# Akkermansia muciniphila Amuc_2077 – Polysaccharide export protein [B2UPB5]

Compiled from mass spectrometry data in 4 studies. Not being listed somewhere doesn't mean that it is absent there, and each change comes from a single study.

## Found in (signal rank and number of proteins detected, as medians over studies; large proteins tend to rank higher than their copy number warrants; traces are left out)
- cultured cells: rank 230 of 950 (2 studies, 89 to 380)
- feces (Mus musculus with Bacteroides caecimuris with Akkermansia muciniphila): rank 1200 of 3900 (1 study)

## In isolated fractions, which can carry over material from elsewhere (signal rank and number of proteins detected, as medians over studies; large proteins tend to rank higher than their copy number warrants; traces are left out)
- cultured cells, extracellular vesicles: rank 350 of 1200 (1 study)

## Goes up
- added Akkermansia muciniphila vs Bacteroides caecimuris alone, in control mice [feces of gnotobiotic mice colonized with Bacteroides caecimuris]: quantified only in wild type, +Akkermansia (n=6)
- added Akkermansia muciniphila vs Bacteroides caecimuris alone, in Hsp60-deleted mice [feces of gnotobiotic mice colonized with Bacteroides caecimuris]: quantified only in Hsp60 deletion, +Akkermansia (n=6)

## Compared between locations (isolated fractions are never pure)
- extracellular vesicles vs EV-free supernatant [secreted fractions of Akkermansia muciniphila culture medium]: 6-fold higher (n=3)